Title: LOC106565579 – C-type lectin domain-containing protein, Salmo salar

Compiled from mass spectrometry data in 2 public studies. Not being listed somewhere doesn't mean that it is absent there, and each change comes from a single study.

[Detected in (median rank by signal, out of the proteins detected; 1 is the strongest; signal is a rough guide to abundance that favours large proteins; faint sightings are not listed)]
blood serum [no. 240 of 440 (1 study)]
pituitary gland [no. 1500 of 9400 (1 study)]
telencephalon [no. 3000 of 9700 (1 study)]